# Equus caballus Elastin microfibril interfacer 2 (EMILIN2)

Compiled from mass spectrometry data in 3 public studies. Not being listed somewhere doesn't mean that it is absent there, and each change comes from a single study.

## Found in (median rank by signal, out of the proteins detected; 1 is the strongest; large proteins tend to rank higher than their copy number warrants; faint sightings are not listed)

* right atrium — no. 600 of 4800 (1 study)
* right ventricle — no. 1000 of 4600 (1 study)
* left ventricle — no. 1400 of 4500 (1 study)
* deep digital flexor tendon — no. 1600 of 3900 (1 study)
* superficial digital flexor tendon — no. 2200 of 4600 (1 study)
* common digital extensor tendon — no. 2200 of 3800 (1 study)
* articular cartilage — no. 2000 of 3000 (1 study)

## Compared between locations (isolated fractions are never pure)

* Equus caballus | deep digital flexor tendon vs common digital extensor tendon | 1.7-fold higher (n=19)